**Homo sapiens C3orf18 (Uncharacterized protein C3orf18) [Q9UK00]**

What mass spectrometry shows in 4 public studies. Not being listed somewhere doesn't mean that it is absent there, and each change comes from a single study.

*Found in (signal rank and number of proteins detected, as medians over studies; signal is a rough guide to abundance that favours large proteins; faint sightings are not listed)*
white matter — rank 4100 of 6900 (1 study)
Merkel cell carcinoma xenograft tumor (Homo sapiens with Mus musculus) — rank 7200 of 11000 (1 study)

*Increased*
FBL knockdown vs scrambled control, 96 h, in cultured human cells: 1.4x (n=3)

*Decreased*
iPSC 201B7 vs parental dermal fibroblasts, in human induced pluripotent stem cells 201B7 vs human dermal fibroblasts HDF1388 in culture: quantified only in Fibroblasts (n=3)